# TINAGL1 Tubulointerstitial nephritis antigen like 1, Canis lupus

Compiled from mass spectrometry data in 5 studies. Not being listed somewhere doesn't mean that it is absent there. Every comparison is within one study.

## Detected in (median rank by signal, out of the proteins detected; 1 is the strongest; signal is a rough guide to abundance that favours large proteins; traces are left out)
  mammary tumor | no. 360 of 2000 (1 study)

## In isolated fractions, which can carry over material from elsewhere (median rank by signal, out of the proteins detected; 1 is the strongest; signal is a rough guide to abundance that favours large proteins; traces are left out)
  MDCK cells, extracellular vesicles | no. 180 of 680 (2 studies, 140 to 220)
  cerebrospinal fluid, SEC fraction 4 | no. 260 of 1100 (1 study)

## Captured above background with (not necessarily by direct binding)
  claudin 18.2 pull-down vs GFP alone [anti-GFP pull-downs from MDCK-C7 cells expressing tagged human claudins or GFP]: 2-fold (n=4)
  claudin 2 pull-down vs GFP alone [anti-GFP pull-downs from MDCK-C7 cells expressing tagged human claudins or GFP]: 2-fold (n=4)
  claudin 9 pull-down vs GFP alone [anti-GFP pull-downs from MDCK-C7 cells expressing tagged human claudins or GFP]: 2-fold (n=4)

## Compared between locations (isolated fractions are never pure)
  SEC fraction 3 (EV-enriched) vs intact CSF [pooled cerebrospinal fluid from dogs]: 24-fold higher (n=3)